**Rattus norvegicus Glial fibrillary acidic protein (Gfap) [P47819]**

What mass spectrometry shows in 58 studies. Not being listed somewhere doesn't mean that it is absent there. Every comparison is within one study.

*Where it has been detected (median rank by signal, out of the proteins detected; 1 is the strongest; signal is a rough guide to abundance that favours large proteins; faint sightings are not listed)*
trigeminal ganglion: no. 4 of 4800 (1 study)
cerebellar white matter: no. 20 of 4900 (1 study)
visual cortex: no. 18 of 1900 (1 study)
cerebellum molecular layer: no. 35 of 5100 (1 study)
spinal cord: no. 36 of 5500 (4 studies, 6 to 100)
hippocampus: no. 45 of 4000 (11 studies, middle half 30 to 94)
ependymal cells: no. 25 of 1100 (1 study)
oligodendrocyte precursor cells: no. 45 of 3400 (1 study)
medial prefrontal cortex: no. 63 of 4500 (1 study)
medial amygdala: no. 64 of 4500 (1 study)
cochlea: no. 54 of 2000 (1 study)
neocortex: no. 87 of 3300 (1 study)
lateral septum: no. 110 of 3800 (1 study)
retina: no. 46 of 690 (1 study)
spinal dorsal horn: no. 73 of 1700 (1 study)
nucleus accumbens: no. 140 of 5900 (2 studies, 110 to 180)
brain: no. 120 of 3200 (9 studies, middle half 66 to 150)
frontal cortex: no. 180 of 5800 (2 studies, 84 to 280)
cerebral cortex: no. 220 of 3900 (1 study)
cortical neurons: no. 370 of 3300 (2 studies, 13 to 720)
C6 cells: no. 330 of 770 (1 study)
astrocytes: no. 750 of 3700 (1 study)
neurointermediate lobe of pituitary: no. 1400 of 7400 (2 studies, 1300 to 1400)
cardiomyocytes: no. 1400 of 5500 (1 study)
liver: no. 1300 of 3000 (4 studies, 570 to 2800)

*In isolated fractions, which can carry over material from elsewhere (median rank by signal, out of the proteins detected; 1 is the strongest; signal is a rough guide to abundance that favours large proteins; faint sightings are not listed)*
hippocampus, synaptoneurosomes: no. 100 of 3800 (1 study)
frontal cortex, synaptosomes: no. 180 of 6700 (1 study)
hippocampus, synaptosomes: no. 110 of 2100 (1 study)
striatum, membranes: no. 160 of 2400 (1 study)
forebrain, nucleus: no. 100 of 850 (1 study)
cultured neurons, membranes: no. 220 of 2300 (1 study)
spermatids, manchette: no. 210 of 1700 (1 study)
cortical neurons, cell surface: no. 150 of 830 (1 study)
prefrontal cortex, synaptosomes: no. 220 of 1800 (1 study)
prefrontal cortex, non-synaptic mitochondria: no. 220 of 960 (1 study)
prefrontal cortex, cytosol: no. 260 of 1200 (2 studies, 250 to 260)

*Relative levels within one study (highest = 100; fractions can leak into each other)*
brain 100, skeletal muscle 2, liver 1, kidney 1, down to testis 1

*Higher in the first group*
right brain hemisphere of postnatal day 7 Wistar rat pups | hypoxia-ischemia with placebo vs sham surgery | 9.7x (n=12)
right cerebral cortex of adult rats | MCAO with 7 days reperfusion vs sham | 2.6x (n=4)
right cerebral cortex of adult rats | MCAO with 14 days reperfusion vs sham | 3.2x (n=4)
hippocampus of young (1.5-month-old) male rats | NHE6 knockout vs wild type | 3.2x (n=7)
hippocampus of 8.5-month-old male rats | NHE6 knockout vs wild type | 3.7x (n=7)
primary oligodendrocyte precursor cells from neonatal rat cortex, differentiated in culture | 6 days of differentiation vs undifferentiated | 1.9x (n=2)
spinal cord of adult Sprague-Dawley rats | cryoapplication spinal cord injury site vs intact (15 h) | 3.3x (n=2)

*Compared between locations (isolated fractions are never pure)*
Rattus norvegicus | brain vs liver | quantified only in brain (n=3)
Rattus norvegicus | liver vs brain | 70x lower (n=8, technical repeats)